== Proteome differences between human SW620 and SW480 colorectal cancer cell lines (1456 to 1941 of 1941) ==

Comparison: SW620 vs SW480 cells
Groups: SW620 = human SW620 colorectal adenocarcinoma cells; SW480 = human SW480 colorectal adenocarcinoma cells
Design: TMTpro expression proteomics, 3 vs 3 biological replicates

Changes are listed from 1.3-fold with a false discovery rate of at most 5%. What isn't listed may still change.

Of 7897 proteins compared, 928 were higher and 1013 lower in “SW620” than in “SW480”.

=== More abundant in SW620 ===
gene,factor,consistent replicates,q
CGNL1,1.4×,3/3,0.006
MRPL38,1.4×,3/3,4e-05
GSS,1.4×,3/3,2e-05
XYLB,1.4×,3/3,0.0008
HSDL2,1.4×,3/3,2e-05
LENG8,1.4×,3/3,2e-05
ALAD,1.4×,3/3,9e-05
ESYT1,1.4×,3/3,2e-05
HNF1A,1.4×,3/3,0.0005
FARP1,1.4×,3/3,2e-05
RIMBP2,1.4×,3/3,8e-05
CAPG,1.4×,3/3,2e-05
ZNF512,1.4×,3/3,3e-05
GAMT,1.4×,3/3,4e-05
IARS1,1.4×,3/3,2e-05
ZNF740,1.4×,3/3,0.005
KIF13B,1.4×,3/3,2e-05
TRMT13,1.4×,3/3,2e-05
ASMTL,1.4×,3/3,2e-05
SREK1,1.4×,3/3,0.0001
AARSD1,1.4×,3/3,3e-05
COX5B,1.4×,3/3,0.009
HPCAL1,1.4×,3/3,0.003
OGFOD3,1.4×,3/3,0.0005
INPP5B,1.4×,3/3,3e-05
GTPBP4,1.4×,3/3,3e-05
AGAP3,1.4×,3/3,0.0002
NDUFA2,1.4×,3/3,0.0001
MBNL1,1.4×,3/3,2e-05
MYO1B,1.4×,3/3,3e-05
TEPSIN,1.4×,3/3,0.001
FNDC3A,1.4×,3/3,2e-05
SLC30A9,1.4×,3/3,2e-05
RAC2,1.4×,3/3,0.0005
STX5,1.4×,3/3,5e-05
DLG3,1.4×,3/3,3e-05
UBE3C,1.4×,3/3,2e-05
VPS18,1.4×,3/3,3e-05
KIAA1671,1.4×,3/3,3e-05
MED16,1.4×,3/3,2e-05
TOP2B,1.4×,3/3,3e-05
PFKP,1.4×,3/3,2e-05
ERLIN2,1.4×,3/3,3e-05
TMEM208,1.4×,3/3,0.0003
POGLUT1,1.4×,3/3,2e-05
SYNE3,1.4×,3/3,3e-05
METTL13,1.4×,3/3,3e-05
NUDT3,1.4×,3/3,2e-05
SART3,1.4×,3/3,3e-05
WDR11,1.4×,3/3,3e-05
SLC25A4,1.4×,3/3,4e-05
ZNF131,1.4×,3/3,9e-05
GTF2E1,1.4×,3/3,3e-05
SIRT5,1.4×,3/3,0.0003
CCNT1,1.4×,3/3,3e-05
MRPS30,1.4×,3/3,4e-05
H3C1,1.3×,3/3,7e-05
PNKD,1.3×,3/3,4e-05
PHRF1,1.3×,3/3,3e-05
FHIP1B,1.3×,3/3,3e-05
ADGRE2,1.3×,3/3,0.0001
C16orf87,1.3×,3/3,0.0001
MRPS34,1.3×,3/3,3e-05
PA2G4,1.3×,3/3,7e-05
CAMK1,1.3×,3/3,7e-05
ATP5IF1,1.3×,3/3,0.001
RPS6KB2,1.3×,3/3,0.001
RAD17,1.3×,3/3,0.0004
ZFP1,1.3×,3/3,0.0002
PSMD10,1.3×,3/3,2e-05
HNRNPH2,1.3×,3/3,6e-05
MICAL2,1.3×,3/3,0.0005
HDAC8,1.3×,3/3,3e-05
PTER,1.3×,3/3,0.0002
HDAC4,1.3×,3/3,3e-05
PHC2,1.3×,3/3,8e-05
NDUFAF4,1.3×,3/3,3e-05
CNPY2,1.3×,3/3,0.0008
MANEA,1.3×,3/3,0.0006
TRPV2,1.3×,3/3,0.0003
ZFC3H1,1.3×,3/3,3e-05
SUMO2,1.3×,3/3,0.02
THAP11,1.3×,3/3,0.0001
VPS13C,1.3×,3/3,3e-05
SEC14L1,1.3×,3/3,0.0001
RHOG,1.3×,3/3,5e-05
HOMER3,1.3×,3/3,3e-05
PGM3,1.3×,3/3,3e-05
GPR180,1.3×,3/3,6e-05
MTFR1L,1.3×,3/3,6e-05
BPTF,1.3×,3/3,3e-05
NUDT7,1.3×,3/3,0.0007
DNAJC8,1.3×,3/3,2e-05
NAT10,1.3×,3/3,3e-05
CD4,1.3×,3/3,0.0008
NBEAL2,1.3×,3/3,0.0001
PSMD5,1.3×,3/3,3e-05
PARP12,1.3×,3/3,0.002
MRPS18A,1.3×,3/3,9e-05
PYCR2,1.3×,3/3,8e-05
HNRNPA3,1.3×,3/3,6e-05
HMGB2,1.3×,3/3,0.002
H6PD,1.3×,3/3,7e-05
BECN1,1.3×,3/3,3e-05
DEK,1.3×,3/3,4e-05
AIFM2,1.3×,3/3,0.0003
KIRREL1,1.3×,3/3,0.005
PCCB,1.3×,3/3,0.0002
FOCAD,1.3×,3/3,3e-05
TRNT1,1.3×,3/3,3e-05
RAB32,1.3×,3/3,6e-05
GSDME,1.3×,3/3,0.0002
LONP1,1.3×,3/3,4e-05
H2BC20P,1.3×,3/3,0.002
SPRY1,1.3×,3/3,0.002
NHP2,1.3×,3/3,0.0002
HERPUD1,1.3×,3/3,0.002
HOOK1,1.3×,3/3,4e-05
WDR26,1.3×,3/3,4e-05
DTD2,1.3×,3/3,0.0003
TCEA2,1.3×,3/3,0.0003
FAM53B,1.3×,3/3,0.001
STRBP,1.3×,3/3,5e-05
STK39,1.3×,3/3,4e-05
METTL15,1.3×,3/3,7e-05
TLK2,1.3×,3/3,4e-05
SRP72,1.3×,3/3,4e-05
CRACR2A,1.3×,3/3,7e-05
TAOK2,1.3×,3/3,0.0003
PACSIN2,1.3×,3/3,4e-05
FKBP1A,1.3×,3/3,0.0008
REEP6,1.3×,3/3,0.0002
RANBP10,1.3×,3/3,3e-05
TRUB1,1.3×,3/3,4e-05
ZNF711,1.3×,3/3,0.002
PLEKHA4,1.3×,3/3,5e-05
MRPS17,1.3×,3/3,4e-05
KTI12,1.3×,3/3,0.0001
NLN,1.3×,3/3,4e-05
RO60,1.3×,3/3,4e-05
GLS,1.3×,3/3,4e-05
GPX2,1.3×,3/3,0.0002
PPP1R8,1.3×,3/3,5e-05
HDHD5,1.3×,3/3,4e-05
SLC18B1,1.3×,3/3,0.0003
PRORP,1.3×,3/3,0.0002
HEXB,1.3×,3/3,6e-05
PGS1,1.3×,3/3,0.0003
FDXR,1.3×,3/3,4e-05
NCL,1.3×,3/3,4e-05
GAS6,1.3×,3/3,5e-05
CS,1.3×,3/3,5e-05
UBE2I,1.3×,3/3,4e-05
B4GALT1,1.3×,3/3,0.001
GSTO2,1.3×,3/3,0.004
HNRNPD,1.3×,3/3,6e-05
MRPS26,1.3×,3/3,0.005
XPC,1.3×,3/3,4e-05
ACSF3,1.3×,3/3,0.0001
CTU2,1.3×,3/3,0.01
MRPL51,1.3×,3/3,0.004
MPZL2,1.3×,3/3,0.0004
HPDL,1.3×,3/3,5e-05
DAP,1.3×,3/3,0.001
SIRT3,1.3×,3/3,6e-05
TRIM14,1.3×,3/3,0.0004
LSM6,1.3×,3/3,5e-05
RBFOX1,1.3×,3/3,0.01
HERC4,1.3×,3/3,4e-05
MED13,1.3×,3/3,5e-05
PLLP,1.3×,3/3,0.0007
LPP,1.3×,3/3,0.0001
SPAG1,1.3×,3/3,0.001
CTNND1,1.3×,3/3,5e-05
SGTB,1.3×,3/3,0.0003
SRP68,1.3×,3/3,5e-05
PTPRJ,1.3×,3/3,5e-05
SNX9,1.3×,3/3,4e-05
NSA2,1.3×,3/3,5e-05
CWC27,1.3×,3/3,5e-05
AIFM1,1.3×,3/3,0.0002
MOB2,1.3×,3/3,5e-05
SF3A2,1.3×,3/3,4e-05
DNAJC14,1.3×,3/3,0.0006
CTBP1,1.3×,3/3,0.0001
TPP2,1.3×,3/3,7e-05
GTPBP6,1.3×,3/3,4e-05
DCXR,1.3×,3/3,5e-05
NPEPL1,1.3×,3/3,5e-05
SEC63,1.3×,3/3,5e-05
HSPA9,1.3×,3/3,5e-05
MRPL43,1.3×,3/3,6e-05
GOT2,1.3×,3/3,0.0001
ZCCHC3,1.3×,3/3,5e-05
NT5DC3,1.3×,3/3,0.0002
SH3BGRL3,1.3×,3/3,0.003
RBMS1,1.3×,3/3,0.0003
UTP23,1.3×,3/3,0.003
CCDC47,1.3×,3/3,6e-05
NUDT2,1.3×,3/3,6e-05
EIF4A3,1.3×,3/3,6e-05

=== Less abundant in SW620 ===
symbol,factor,consistent replicates,q
DUT,1.4×,3/3,2e-05
ATP5PO,1.4×,3/3,2e-05
MDH1,1.4×,3/3,2e-05
CLK1,1.4×,3/3,0.0008
TMEM9,1.4×,3/3,0.0002
EIF4E,1.4×,3/3,4e-05
PNPLA6,1.4×,3/3,2e-05
TMEM161A,1.4×,3/3,0.0001
FBXL17,1.4×,3/3,0.001
LENG1,1.4×,3/3,0.0002
RBM38,1.4×,3/3,0.001
PEA15,1.4×,3/3,0.01
PET100,1.4×,3/3,0.0003
PROSER1,1.4×,3/3,0.005
EMC10,1.4×,3/3,9e-05
CDC37,1.4×,3/3,2e-05
OCC1,1.4×,3/3,0.0002
TNFRSF12A,1.4×,3/3,0.01
PPFIBP1,1.4×,3/3,2e-05
SNAPC2,1.4×,3/3,0.0003
ALG13,1.4×,3/3,3e-05
COLGALT1,1.4×,3/3,2e-05
APOOL,1.4×,3/3,2e-05
ARMC6,1.4×,3/3,2e-05
UQCC3,1.4×,3/3,0.002
ERCC6L,1.4×,3/3,2e-05
SPOP,1.4×,3/3,4e-05
MT1E,1.4×,3/3,6e-05
UHRF1,1.4×,3/3,8e-05
TIFA,1.4×,3/3,0.0001
ANGEL1,1.4×,3/3,4e-05
ALPG,1.4×,3/3,0.002
RNF14,1.4×,3/3,2e-05
HOOK2,1.4×,3/3,0.0001
LAMA5,1.4×,3/3,2e-05
KATNAL1,1.4×,3/3,0.0007
ABCC5,1.4×,3/3,0.0002
YBX3,1.4×,3/3,2e-05
EXD2,1.4×,3/3,2e-05
CUEDC2,1.4×,3/3,3e-05
RTN4,1.4×,3/3,3e-05
DNMT1,1.4×,3/3,2e-05
QARS1,1.4×,3/3,9e-05
ME2,1.4×,3/3,2e-05
WRAP73,1.4×,3/3,0.0001
FAM50A,1.4×,3/3,2e-05
PPIG,1.4×,3/3,2e-05
FAM162A,1.4×,3/3,0.0003
PRKCZ,1.4×,3/3,8e-05
NT5DC2,1.4×,3/3,0.0002
CSDE1,1.4×,3/3,2e-05
UNC119,1.4×,3/3,0.002
PAPOLA,1.4×,3/3,2e-05
FBXW11,1.4×,3/3,5e-05
SRPK2,1.4×,3/3,2e-05
MCFD2,1.4×,3/3,0.009
SACS,1.4×,3/3,2e-05
KDM3A,1.4×,3/3,0.0003
RIOX1,1.4×,3/3,2e-05
MKLN1,1.4×,3/3,2e-05
RACGAP1,1.4×,3/3,6e-05
ATRN,1.4×,3/3,0.0002
SULT1A3,1.4×,3/3,0.0006
MAP2K7,1.4×,3/3,7e-05
UBE2L6,1.4×,3/3,0.002
SUPT5H,1.4×,3/3,3e-05
AFG2A,1.4×,3/3,3e-05
ZNF8,1.4×,3/3,0.0002
UBE2G2,1.4×,3/3,0.0004
CA8,1.4×,3/3,2e-05
DNAJC5,1.4×,3/3,0.007
HSD17B7,1.4×,3/3,0.004
ATOX1,1.4×,3/3,0.003
C9orf40,1.4×,3/3,0.0002
AK3,1.4×,3/3,2e-05
ZNF3,1.4×,3/3,0.001
PNKP,1.4×,3/3,3e-05
MED29,1.4×,3/3,0.005
C18orf32,1.4×,3/3,0.005
VRK3,1.4×,3/3,0.0002
SDHAF2,1.4×,3/3,8e-05
XRCC3,1.4×,3/3,5e-05
RDH13,1.4×,3/3,2e-05
ZFAND6,1.4×,3/3,3e-05
CDK8,1.4×,3/3,3e-05
ANKRD39,1.4×,3/3,4e-05
MAP2,1.4×,3/3,4e-05
OBSL1,1.4×,3/3,3e-05
DSTN,1.4×,3/3,2e-05
SH3BP5L,1.4×,3/3,5e-05
LAMB3,1.4×,3/3,0.0001
UBA2,1.4×,3/3,3e-05
PJA1,1.3×,3/3,0.0004
GNL3L,1.3×,3/3,3e-05
EIF4G2,1.3×,3/3,3e-05
RBM42,1.3×,3/3,3e-05
PUS7,1.3×,3/3,4e-05
SLC27A4,1.3×,3/3,3e-05
UBIAD1,1.3×,3/3,0.03
SLC31A1,1.3×,3/3,0.0002
SEMA4C,1.3×,3/3,3e-05
YKT6,1.3×,3/3,3e-05
KCT2,1.3×,3/3,0.003
PLOD2,1.3×,3/3,0.0005
NAA50,1.3×,3/3,4e-05
FBXO2,1.3×,3/3,0.001
RFX7,1.3×,3/3,0.0002
GIPC1,1.3×,3/3,0.0002
SMPD1,1.3×,3/3,0.0005
RALA,1.3×,3/3,0.0001
EIF3G,1.3×,3/3,2e-05
PSMB9,1.3×,3/3,6e-05
VPS4B,1.3×,3/3,3e-05
UBE2T,1.3×,3/3,0.0005
PDE4DIP,1.3×,3/3,3e-05
CMYA5,1.3×,3/3,0.007
NECTIN1,1.3×,3/3,0.0004
GINS4,1.3×,3/3,0.0002
CDCA5,1.3×,3/3,3e-05
UBL5,1.3×,3/3,0.001
COMMD8,1.3×,3/3,0.002
PWP1,1.3×,3/3,2e-05
COMMD1,1.3×,3/3,0.0001
ZNRD2,1.3×,3/3,0.0005
ROBO1,1.3×,3/3,3e-05
RUNX3,1.3×,3/3,0.0002
PSMC2,1.3×,3/3,3e-05
PPP4R3A,1.3×,3/3,3e-05
DNAJB6,1.3×,3/3,3e-05
SCCPDH,1.3×,3/3,3e-05
AHNAK,1.3×,3/3,3e-05
STRAP,1.3×,3/3,4e-05
NCAPD2,1.3×,3/3,3e-05
MICOS13,1.3×,3/3,3e-05
PCM1,1.3×,3/3,2e-05
ETHE1,1.3×,3/3,4e-05
PRKAR1B,1.3×,3/3,0.0002
B3GALT6,1.3×,3/3,0.0004
NCAM1,1.3×,3/3,0.001
ADRM1,1.3×,3/3,3e-05
CCDC186,1.3×,3/3,3e-05
KMT2B,1.3×,3/3,0.0003
ELOB,1.3×,3/3,0.02
WDR6,1.3×,3/3,5e-05
ATAD2B,1.3×,3/3,3e-05
EXT2,1.3×,3/3,4e-05
PANK4,1.3×,3/3,3e-05
PDLIM2,1.3×,3/3,3e-05
SETD3,1.3×,3/3,3e-05
LLGL1,1.3×,3/3,3e-05
FNBP1,1.3×,3/3,0.0001
ZNF445,1.3×,3/3,0.001
NSD1,1.3×,3/3,0.0009
UBE2E2,1.3×,3/3,0.0008
FN3K,1.3×,3/3,2e-05
ARG2,1.3×,3/3,0.0001
CLGN,1.3×,3/3,0.0004
FAM111B,1.3×,3/3,4e-05
DENND4A,1.3×,3/3,0.04
ATP2B4,1.3×,3/3,0.007
YAE1,1.3×,3/3,8e-05
ILKAP,1.3×,3/3,3e-05
TMOD2,1.3×,3/3,7e-05
GPR107,1.3×,3/3,4e-05
CCDC85C,1.3×,3/3,5e-05
SIRT2,1.3×,3/3,5e-05
C15orf39,1.3×,3/3,0.0002
CHCHD4,1.3×,3/3,0.0007
C19orf53,1.3×,3/3,3e-05
TMSB10,1.3×,3/3,0.005
AP4M1,1.3×,3/3,0.0001
GMFB,1.3×,3/3,7e-05
NUCB1,1.3×,3/3,0.002
ZNF430,1.3×,3/3,0.0005
ICMT,1.3×,3/3,0.004
BAG6,1.3×,3/3,4e-05
ISOC1,1.3×,3/3,7e-05
REL,1.3×,3/3,3e-05
EPN1,1.3×,3/3,4e-05
NCK2,1.3×,3/3,7e-05
COX16,1.3×,3/3,0.0009
IDH1,1.3×,3/3,3e-05
VAPA,1.3×,3/3,4e-05
STMN3,1.3×,3/3,0.01
TINAGL1,1.3×,3/3,0.0001
BICRA,1.3×,3/3,0.0009
COA1,1.3×,3/3,0.004
MYEF2,1.3×,3/3,4e-05
DLG5,1.3×,3/3,7e-05
MCL1,1.3×,3/3,0.0004
ATP1B3,1.3×,3/3,0.0002
SPTB,1.3×,3/3,0.0005
ACTN4,1.3×,3/3,4e-05
EIF3B,1.3×,3/3,4e-05
DNAJA1,1.3×,3/3,4e-05
FLNA,1.3×,3/3,4e-05
SUSD2,1.3×,3/3,0.0004
ZFAND3,1.3×,3/3,3e-05
ZNF460,1.3×,3/3,3e-05
CALM3,1.3×,3/3,0.05
RARS1,1.3×,3/3,4e-05
ASF1B,1.3×,3/3,0.002
SZRD1,1.3×,3/3,0.0003
RRAGD,1.3×,3/3,0.0001
RRN3,1.3×,3/3,0.0002
PPA2,1.3×,3/3,4e-05
ASB3,1.3×,3/3,7e-05
WDR54,1.3×,3/3,0.0005
OXR1,1.3×,3/3,4e-05
ACP1,1.3×,3/3,4e-05
RDH11,1.3×,3/3,4e-05
AHR,1.3×,3/3,0.0001
MRTO4,1.3×,3/3,0.0005
TCAF1,1.3×,3/3,4e-05
AKAP13,1.3×,3/3,4e-05
YES1,1.3×,3/3,4e-05
ATP5MF,1.3×,3/3,0.0004
PIGT,1.3×,3/3,3e-05
KCMF1,1.3×,3/3,4e-05
FRA10AC1,1.3×,3/3,4e-05
EPB41L5,1.3×,3/3,8e-05
AKAP9,1.3×,3/3,4e-05
USP16,1.3×,3/3,4e-05
KIF3A,1.3×,3/3,4e-05
SLC25A13,1.3×,3/3,5e-05
PSMD2,1.3×,3/3,4e-05
TIGD1,1.3×,3/3,0.007
POC1A,1.3×,3/3,0.003
MELK,1.3×,3/3,0.002
PSMG1,1.3×,3/3,4e-05
UNG,1.3×,3/3,5e-05
TRAPPC2L,1.3×,3/3,4e-05
SLC4A2,1.3×,3/3,4e-05
NPM1,1.3×,3/3,0.0003
ZWINT,1.3×,3/3,0.0002
IGFBP6,1.3×,3/3,0.01
ACSS2,1.3×,3/3,5e-05
CSE1L,1.3×,3/3,0.0002
SYPL1,1.3×,3/3,8e-05
ABHD17B,1.3×,3/3,0.0002
KBTBD2,1.3×,3/3,7e-05
TSR2,1.3×,3/3,0.0003
SNX3,1.3×,3/3,6e-05
ZDHHC20,1.3×,3/3,0.0001
RUSF1,1.3×,3/3,5e-05
ROBO2,1.3×,3/3,0.002
OTUD4,1.3×,3/3,5e-05
TOMM7,1.3×,3/3,0.005
TIMM21,1.3×,3/3,5e-05
EIF3K,1.3×,3/3,0.0002
IMPA2,1.3×,3/3,7e-05
GNAI1,1.3×,3/3,0.0002
SOX1,1.3×,3/3,0.001
YME1L1,1.3×,3/3,4e-05
DGLUCY,1.3×,3/3,9e-05
PRR36,1.3×,3/3,0.0002
SPHK2,1.3×,3/3,0.002
KEAP1,1.3×,3/3,0.0001
GCC1,1.3×,3/3,0.0001
RERE,1.3×,3/3,9e-05
FGFRL1,1.3×,3/3,0.0005
ARK2N,1.3×,3/3,5e-05
TPST1,1.3×,3/3,0.003
UBE2A,1.3×,3/3,5e-05
GINS2,1.3×,3/3,0.0005
APMAP,1.3×,3/3,5e-05
H2BC14,1.3×,3/3,0.003
ATP1A1,1.3×,3/3,5e-05
SLC4A1AP,1.3×,3/3,6e-05
ACTL8,1.3×,3/3,0.0003
TMEM97,1.3×,3/3,0.002
MAOA,1.3×,3/3,0.002
CHST14,1.3×,3/3,0.0002
SRA1,1.3×,3/3,6e-05
SMYD2,1.3×,3/3,0.0001
MPPED2,1.3×,3/3,0.0002
RAD54B,1.3×,3/3,0.0007
ATP5F1E,1.3×,3/3,0.006
KLC2,1.3×,3/3,5e-05
URGCP,1.3×,3/3,0.0001
CLIC3,1.3×,3/3,0.0009
SELENOI,1.3×,3/3,0.05
SREBF2,1.3×,3/3,0.002
KIF11,1.3×,3/3,6e-05
PDK3,1.3×,3/3,6e-05